Title: Proteins in serum-free conditioned medium of human OE21 oesophageal cancer cells (1 to 151 of 1210)

OE21, a human oesophageal squamous cell carcinoma line, was switched to serum-free medium containing heavy-isotope lysine, and the medium was collected at intervals from 30 minutes to 24 hours. Proteins in the medium were identified by mass spectrometry, and their amounts were summed over the collection times. The rate at which the heavy label appears in each protein helps separate authentic secretory proteins from intracellular proteins that reach the medium by other means.

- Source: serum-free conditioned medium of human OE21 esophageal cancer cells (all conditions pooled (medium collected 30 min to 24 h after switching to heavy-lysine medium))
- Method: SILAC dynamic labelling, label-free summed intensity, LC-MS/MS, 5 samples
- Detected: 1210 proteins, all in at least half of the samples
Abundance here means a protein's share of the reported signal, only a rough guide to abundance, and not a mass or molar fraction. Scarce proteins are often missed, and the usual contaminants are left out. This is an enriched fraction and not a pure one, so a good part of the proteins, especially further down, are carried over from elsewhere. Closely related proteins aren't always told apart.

{"gene_name": "PKM", "protein_id": "P14618", "name": "Pyruvate kinase PKM", "amount (%)": 4.5}
{"gene_name": "PRDX1", "protein_id": "Q06830", "name": "Peroxiredoxin-1", "amount (%)": 3.5}
{"gene_name": "NCL", "protein_id": "P19338", "name": "Nucleolin", "amount (%)": 3.3}
{"gene_name": "EEF1A1/EEF1A1P5", "protein_id": "P68104", "name": "Elongation factor 1-alpha 1", "amount (%)": 2.7}
{"gene_name": "LMNA", "protein_id": "P02545", "name": "Prelamin-A/C", "amount (%)": 2.5}
{"gene_name": "CTTN", "protein_id": "Q14247", "name": "Src substrate cortactin", "amount (%)": 1.9}
{"gene_name": "TKT", "protein_id": "P29401", "name": "Transketolase", "amount (%)": 1.9}
{"gene_name": "CFL1", "protein_id": "P23528", "name": "Cofilin-1", "amount (%)": 1.9}
{"gene_name": "MSN", "protein_id": "P26038", "name": "Moesin", "amount (%)": 1.7}
{"gene_name": "EEF2", "protein_id": "P13639", "name": "Elongation factor 2", "amount (%)": 1.4}
{"gene_name": "HNRNPA1/HNRNPA1L2", "protein_id": "P09651", "name": "Heterogeneous nuclear ribonucleoprotein A1", "amount (%)": 1.4}
{"gene_name": "FSCN1", "protein_id": "Q16658", "name": "Fascin", "amount (%)": 1.4}
{"gene_name": "HNRNPA2B1", "protein_id": "P22626", "name": "Heterogeneous nuclear ribonucleoproteins A2/B1", "amount (%)": 1.2}
{"gene_name": "FLNA", "protein_id": "P21333", "name": "Filamin-A", "amount (%)": 1.2}
{"gene_name": "MYH9", "protein_id": "P35579", "name": "Myosin-9", "amount (%)": 1}
{"gene_name": "HSPA8", "protein_id": "P11142", "name": "Heat shock cognate 71 kDa protein", "amount (%)": 1}
{"gene_name": "NPM1", "protein_id": "P06748", "name": "Nucleophosmin", "amount (%)": 0.95}
{"gene_name": "MTDH", "protein_id": "Q86UE4", "name": "Protein LYRIC", "amount (%)": 0.93}
{"gene_name": "HSPA1B/HSPA1A", "protein_id": "P0DMV9", "name": "Heat shock 70 kDa protein 1B", "amount (%)": 0.87}
{"gene_name": "ENO1", "protein_id": "P06733", "name": "Alpha-enolase", "amount (%)": 0.85}
{"gene_name": "EIF5A/EIF5A2/EIF5AL1", "protein_id": "P63241", "name": "Eukaryotic translation initiation factor 5A-1", "amount (%)": 0.83}
{"gene_name": "HSP90AB1", "protein_id": "P08238", "name": "Heat shock protein HSP 90-beta", "amount (%)": 0.77}
{"gene_name": "HNRNPD", "protein_id": "Q14103", "name": "Heterogeneous nuclear ribonucleoprotein D0", "amount (%)": 0.75}
{"gene_name": "SFN", "protein_id": "P31947", "name": "14-3-3 protein sigma", "amount (%)": 0.72}
{"gene_name": "HMGB1/HMGB1P1", "protein_id": "P09429", "name": "High mobility group protein B1", "amount (%)": 0.71}
{"gene_name": "HSP90AA1", "protein_id": "P07900", "name": "Heat shock protein HSP 90-alpha", "amount (%)": 0.69}
{"gene_name": "ALDH3A1", "protein_id": "P30838", "name": "Aldehyde dehydrogenase, dimeric NADP-preferring", "amount (%)": 0.68}
{"gene_name": "HSPA5", "protein_id": "P11021", "name": "Endoplasmic reticulum chaperone BiP", "amount (%)": 0.63}
{"gene_name": "STIP1", "protein_id": "P31948", "name": "Stress-induced-phosphoprotein 1", "amount (%)": 0.61}
{"gene_name": "HNRNPK", "protein_id": "P61978", "name": "Heterogeneous nuclear ribonucleoprotein K", "amount (%)": 0.58}
{"gene_name": "PA2G4", "protein_id": "Q9UQ80", "name": "Proliferation-associated protein 2G4", "amount (%)": 0.55}
{"gene_name": "FLNB", "protein_id": "O75369", "name": "Filamin-B", "amount (%)": 0.53}
{"gene_name": "EEF1B2", "protein_id": "P24534", "name": "Elongation factor 1-beta", "amount (%)": 0.53}
{"gene_name": "IVL", "protein_id": "P07476", "name": "Involucrin", "amount (%)": 0.51}
{"gene_name": "HDGF", "protein_id": "P51858", "name": "Hepatoma-derived growth factor", "amount (%)": 0.48}
{"gene_name": "PPIA", "protein_id": "P62937", "name": "Peptidyl-prolyl cis-trans isomerase A", "amount (%)": 0.48}
{"gene_name": "RAN", "protein_id": "P62826", "name": "GTP-binding nuclear protein Ran", "amount (%)": 0.48}
{"gene_name": "ACTC1/ACTA2/ACTG2/…", "protein_id": "P68032", "name": "Actin, alpha cardiac muscle 1", "amount (%)": 0.47}
{"gene_name": "PHGDH", "protein_id": "O43175", "name": "D-3-phosphoglycerate dehydrogenase", "amount (%)": 0.44}
{"gene_name": "G6PD", "protein_id": "P11413", "name": "Glucose-6-phosphate 1-dehydrogenase", "amount (%)": 0.44}
{"gene_name": "HNRNPA0", "protein_id": "Q13151", "name": "Heterogeneous nuclear ribonucleoprotein A0", "amount (%)": 0.44}
{"gene_name": "TUBB4B", "protein_id": "P68371", "name": "Tubulin beta-4B chain", "amount (%)": 0.43}
{"gene_name": "CAP1", "protein_id": "Q01518", "name": "Adenylyl cyclase-associated protein 1", "amount (%)": 0.42}
{"gene_name": "ANXA2/ANXA2P2", "protein_id": "P07355", "name": "Annexin A2", "amount (%)": 0.41}
{"gene_name": "SERPINB5", "protein_id": "P36952", "name": "Serpin B5", "amount (%)": 0.41}
{"gene_name": "XRCC6", "protein_id": "P12956", "name": "X-ray repair cross-complementing protein 6", "amount (%)": 0.41}
{"gene_name": "EPRS1", "protein_id": "P07814", "name": "Bifunctional glutamate/proline--tRNA ligase", "amount (%)": 0.4}
{"gene_name": "HNRNPL", "protein_id": "P14866", "name": "Heterogeneous nuclear ribonucleoprotein L", "amount (%)": 0.4}
{"gene_name": "NACA", "protein_id": "Q13765", "name": "Nascent polypeptide-associated complex subunit alpha", "amount (%)": 0.39}
{"gene_name": "PDIA3", "protein_id": "P30101", "name": "Protein disulfide-isomerase A3", "amount (%)": 0.37}
{"gene_name": "AKR1B10", "protein_id": "O60218", "name": "Aldo-keto reductase family 1 member B10", "amount (%)": 0.36}
{"gene_name": "HSPH1", "protein_id": "Q92598", "name": "Heat shock protein 105 kDa", "amount (%)": 0.36}
{"gene_name": "SFPQ", "protein_id": "P23246", "name": "Splicing factor, proline- and glutamine-rich", "amount (%)": 0.36}
{"gene_name": "SERBP1", "protein_id": "Q8NC51", "name": "SERPINE1 mRNA-binding protein 1", "amount (%)": 0.35}
{"gene_name": "RCC2", "protein_id": "Q9P258", "name": "Protein RCC2", "amount (%)": 0.34}
{"gene_name": "PUS7", "protein_id": "Q96PZ0", "name": "Pseudouridylate synthase 7 homolog", "amount (%)": 0.34}
{"gene_name": "CCT5", "protein_id": "P48643", "name": "T-complex protein 1 subunit epsilon", "amount (%)": 0.33}
{"gene_name": "PDAP1", "protein_id": "Q13442", "name": "28 kDa heat- and acid-stable phosphoprotein", "amount (%)": 0.33}
{"gene_name": "TUBB", "protein_id": "P07437", "name": "Tubulin beta chain", "amount (%)": 0.33}
{"gene_name": "HNRNPA3", "protein_id": "P51991", "name": "Heterogeneous nuclear ribonucleoprotein A3", "amount (%)": 0.32}
{"gene_name": "TCP1", "protein_id": "P17987", "name": "T-complex protein 1 subunit alpha", "amount (%)": 0.31}
{"gene_name": "FUBP1", "protein_id": "Q96AE4", "name": "Far upstream element-binding protein 1", "amount (%)": 0.31}
{"gene_name": "CORO1C", "protein_id": "Q9ULV4", "name": "Coronin-1C", "amount (%)": 0.3}
{"gene_name": "EZR", "protein_id": "P15311", "name": "Ezrin", "amount (%)": 0.3}
{"gene_name": "TAGLN2", "protein_id": "P37802", "name": "Transgelin-2", "amount (%)": 0.28}
{"gene_name": "RPL7A", "protein_id": "P62424", "name": "Large ribosomal subunit protein eL8", "amount (%)": 0.28}
{"gene_name": "SET/SETSIP", "protein_id": "Q01105", "name": "Protein SET", "amount (%)": 0.28}
{"gene_name": "NAMPT", "protein_id": "P43490", "name": "Nicotinamide phosphoribosyltransferase", "amount (%)": 0.28}
{"gene_name": "RPS27A/UBA52/UBB/…", "protein_id": "P62979", "name": "Ubiquitin-ribosomal protein eS31 fusion protein", "amount (%)": 0.28}
{"gene_name": "PARP1", "protein_id": "P09874", "name": "Poly [ADP-ribose] polymerase 1", "amount (%)": 0.27}
{"gene_name": "NME2/NME2P1", "protein_id": "P22392", "name": "Nucleoside diphosphate kinase B", "amount (%)": 0.27}
{"gene_name": "MDH2", "protein_id": "P40926", "name": "Malate dehydrogenase, mitochondrial", "amount (%)": 0.26}
{"gene_name": "KARS1", "protein_id": "Q15046", "name": "Lysine--tRNA ligase", "amount (%)": 0.25}
{"gene_name": "HSPE1", "protein_id": "P61604", "name": "10 kDa heat shock protein, mitochondrial", "amount (%)": 0.25}
{"gene_name": "RPL5", "protein_id": "P46777", "name": "Large ribosomal subunit protein uL18", "amount (%)": 0.25}
{"gene_name": "TPT1", "protein_id": "P13693", "name": "Translationally-controlled tumor protein", "amount (%)": 0.24}
{"gene_name": "FKBP4", "protein_id": "Q02790", "name": "Peptidyl-prolyl cis-trans isomerase FKBP4", "amount (%)": 0.24}
{"gene_name": "RPL23A", "protein_id": "P62750", "name": "Large ribosomal subunit protein uL23", "amount (%)": 0.24}
{"gene_name": "EPPK1", "protein_id": "P58107", "name": "Epiplakin", "amount (%)": 0.24}
{"gene_name": "HNRNPC/HNRNPCL4/HNRNPCL1/…", "protein_id": "P07910", "name": "Heterogeneous nuclear ribonucleoproteins C1/C2", "amount (%)": 0.23}
{"gene_name": "EEF1D", "protein_id": "P29692", "name": "Elongation factor 1-delta", "amount (%)": 0.22}
{"gene_name": "MYL6", "protein_id": "P60660", "name": "Myosin light polypeptide 6", "amount (%)": 0.22}
{"gene_name": "ANXA1", "protein_id": "P04083", "name": "Annexin A1", "amount (%)": 0.22}
{"gene_name": "HSPA4", "protein_id": "P34932", "name": "Heat shock 70 kDa protein 4", "amount (%)": 0.22}
{"gene_name": "CBX3", "protein_id": "Q13185", "name": "Chromobox protein homolog 3", "amount (%)": 0.22}
{"gene_name": "RPS2", "protein_id": "P15880", "name": "Small ribosomal subunit protein uS5", "amount (%)": 0.22}
{"gene_name": "RPL12", "protein_id": "P30050", "name": "Large ribosomal subunit protein uL11", "amount (%)": 0.21}
{"gene_name": "RPS11", "protein_id": "P62280", "name": "Small ribosomal subunit protein uS17", "amount (%)": 0.21}
{"gene_name": "USP14", "protein_id": "P54578", "name": "Ubiquitin carboxyl-terminal hydrolase 14", "amount (%)": 0.21}
{"gene_name": "EEF1G", "protein_id": "P26641", "name": "Elongation factor 1-gamma", "amount (%)": 0.21}
{"gene_name": "RPL6", "protein_id": "Q02878", "name": "Large ribosomal subunit protein eL6", "amount (%)": 0.21}
{"gene_name": "SPTAN1", "protein_id": "Q13813", "name": "Spectrin alpha chain, non-erythrocytic 1", "amount (%)": 0.2}
{"gene_name": "PPA1", "protein_id": "Q15181", "name": "Inorganic pyrophosphatase", "amount (%)": 0.2}
{"gene_name": "TARS1", "protein_id": "P26639", "name": "Threonine--tRNA ligase 1, cytoplasmic", "amount (%)": 0.2}
{"gene_name": "RPL3", "protein_id": "P39023", "name": "Large ribosomal subunit protein uL3", "amount (%)": 0.2}
{"gene_name": "IQGAP1", "protein_id": "P46940", "name": "Ras GTPase-activating-like protein IQGAP1", "amount (%)": 0.2}
{"gene_name": "DSTN", "protein_id": "P60981", "name": "Destrin", "amount (%)": 0.2}
{"gene_name": "RPS3", "protein_id": "P23396", "name": "Small ribosomal subunit protein uS3", "amount (%)": 0.2}
{"gene_name": "AHNAK", "protein_id": "Q09666", "name": "Neuroblast differentiation-associated protein AHNAK", "amount (%)": 0.19}
{"gene_name": "DSP", "protein_id": "P15924", "name": "Desmoplakin", "amount (%)": 0.19}
{"gene_name": "RPS12", "protein_id": "P25398", "name": "Small ribosomal subunit protein eS12", "amount (%)": 0.18}
{"gene_name": "RPL4", "protein_id": "P36578", "name": "Large ribosomal subunit protein uL4", "amount (%)": 0.18}
{"gene_name": "CCT2", "protein_id": "P78371", "name": "T-complex protein 1 subunit beta", "amount (%)": 0.18}
{"gene_name": "XRCC5", "protein_id": "P13010", "name": "X-ray repair cross-complementing protein 5", "amount (%)": 0.18}
{"gene_name": "TRIM29", "protein_id": "Q14134", "name": "Tripartite motif-containing protein 29", "amount (%)": 0.18}
{"gene_name": "SRSF9", "protein_id": "Q13242", "name": "Serine/arginine-rich splicing factor 9", "amount (%)": 0.17}
{"gene_name": "APEX1", "protein_id": "P27695", "name": "DNA repair nuclease/redox regulator APEX1", "amount (%)": 0.17}
{"gene_name": "NONO", "protein_id": "Q15233", "name": "Non-POU domain-containing octamer-binding protein", "amount (%)": 0.17}
{"gene_name": "CACYBP", "protein_id": "Q9HB71", "name": "Calcyclin-binding protein", "amount (%)": 0.17}
{"gene_name": "SBDS", "protein_id": "Q9Y3A5", "name": "Ribosome maturation protein SBDS", "amount (%)": 0.16}
{"gene_name": "PPIB", "protein_id": "P23284", "name": "Peptidyl-prolyl cis-trans isomerase B", "amount (%)": 0.16}
{"gene_name": "ILF3", "protein_id": "Q12906", "name": "Interleukin enhancer-binding factor 3", "amount (%)": 0.16}
{"gene_name": "PLEC", "protein_id": "Q15149", "name": "Plectin", "amount (%)": 0.16}
{"gene_name": "CCT6A", "protein_id": "P40227", "name": "T-complex protein 1 subunit zeta", "amount (%)": 0.15}
{"gene_name": "ARHGDIA", "protein_id": "P52565", "name": "Rho GDP-dissociation inhibitor 1", "amount (%)": 0.15}
{"gene_name": "GDI2", "protein_id": "P50395", "name": "Rab GDP dissociation inhibitor beta", "amount (%)": 0.15}
{"gene_name": "RPS6", "protein_id": "P62753", "name": "Small ribosomal subunit protein eS6", "amount (%)": 0.15}
{"gene_name": "CCT8", "protein_id": "P50990", "name": "T-complex protein 1 subunit theta", "amount (%)": 0.15}
{"gene_name": "RPS19", "protein_id": "P39019", "name": "Small ribosomal subunit protein eS19", "amount (%)": 0.15}
{"gene_name": "FABP5", "protein_id": "Q01469", "name": "Fatty acid-binding protein 5", "amount (%)": 0.15}
{"gene_name": "RPS8", "protein_id": "P62241", "name": "Small ribosomal subunit protein eS8", "amount (%)": 0.15}
{"gene_name": "CCT3", "protein_id": "P49368", "name": "T-complex protein 1 subunit gamma", "amount (%)": 0.15}
{"gene_name": "ACTN4", "protein_id": "O43707", "name": "Alpha-actinin-4", "amount (%)": 0.15}
{"gene_name": "ST13/ST13P5/ST13P4", "protein_id": "P50502", "name": "Hsc70-interacting protein", "amount (%)": 0.15}
{"gene_name": "STRAP", "protein_id": "Q9Y3F4", "name": "Serine-threonine kinase receptor-associated protein", "amount (%)": 0.15}
{"gene_name": "EIF4A1", "protein_id": "P60842", "name": "Eukaryotic initiation factor 4A-I", "amount (%)": 0.15}
{"gene_name": "AIMP1", "protein_id": "Q12904", "name": "Aminoacyl tRNA synthase complex-interacting multifunctional protein 1", "amount (%)": 0.15}
{"gene_name": "SRSF1", "protein_id": "Q07955", "name": "Serine/arginine-rich splicing factor 1", "amount (%)": 0.15}
{"gene_name": "FKBP3", "protein_id": "Q00688", "name": "Peptidyl-prolyl cis-trans isomerase FKBP3", "amount (%)": 0.15}
{"gene_name": "ACTR2", "protein_id": "P61160", "name": "Actin-related protein 2", "amount (%)": 0.14}
{"gene_name": "RPL24", "protein_id": "P83731", "name": "Large ribosomal subunit protein eL24", "amount (%)": 0.14}
{"gene_name": "FUS", "protein_id": "P35637", "name": "RNA-binding protein FUS", "amount (%)": 0.14}
{"gene_name": "SND1", "protein_id": "Q7KZF4", "name": "Staphylococcal nuclease domain-containing protein 1", "amount (%)": 0.14}
{"gene_name": "SUB1", "protein_id": "P53999", "name": "Activated RNA polymerase II transcriptional coactivator p15", "amount (%)": 0.14}
{"gene_name": "UCHL1", "protein_id": "P09936", "name": "Ubiquitin carboxyl-terminal hydrolase isozyme L1", "amount (%)": 0.14}
{"gene_name": "VCL", "protein_id": "P18206", "name": "Vinculin", "amount (%)": 0.13}
{"gene_name": "HNRNPDL", "protein_id": "O14979", "name": "Heterogeneous nuclear ribonucleoprotein D-like", "amount (%)": 0.13}
{"gene_name": "KTN1", "protein_id": "Q86UP2", "name": "Kinectin", "amount (%)": 0.13}
{"gene_name": "PCBP1", "protein_id": "Q15365", "name": "Poly(rC)-binding protein 1", "amount (%)": 0.13}
{"gene_name": "HMGA1", "protein_id": "P17096", "name": "High mobility group protein HMG-I/HMG-Y", "amount (%)": 0.13}
{"gene_name": "SSB", "protein_id": "P05455", "name": "Lupus La protein", "amount (%)": 0.13}
{"gene_name": "HNRNPAB", "protein_id": "Q99729", "name": "Heterogeneous nuclear ribonucleoprotein A/B", "amount (%)": 0.13}
{"gene_name": "EWSR1", "protein_id": "Q01844", "name": "RNA-binding protein EWS", "amount (%)": 0.13}
{"gene_name": "PABPC1/PABPC3", "protein_id": "P11940", "name": "Polyadenylate-binding protein 1", "amount (%)": 0.13}
{"gene_name": "UGDH", "protein_id": "O60701", "name": "UDP-glucose 6-dehydrogenase", "amount (%)": 0.13}
{"gene_name": "TMSB10", "protein_id": "P63313", "name": "Thymosin beta-10", "amount (%)": 0.12}
{"gene_name": "PTGES3", "protein_id": "Q15185", "name": "Prostaglandin E synthase 3", "amount (%)": 0.12}
{"gene_name": "RPA1", "protein_id": "P27694", "name": "Replication protein A 70 kDa DNA-binding subunit", "amount (%)": 0.12}
{"gene_name": "PI3", "protein_id": "P19957", "name": "Elafin", "amount (%)": 0.12}
{"gene_name": "MDH1", "protein_id": "P40925", "name": "Malate dehydrogenase, cytoplasmic", "amount (%)": 0.12}
{"gene_name": "MYH14", "protein_id": "Q7Z406", "name": "Myosin-14", "amount (%)": 0.12}

The most abundant proteins are mostly intracellular: glycolytic enzymes such as pyruvate kinase and enolase, peroxiredoxin-1, nucleolin, heterogeneous nuclear ribonucleoproteins, translation factors and heat shock chaperones. This points to substantial release of cell contents alongside true secretion. Involucrin and serpin B5 fit the squamous epithelial origin of these cells.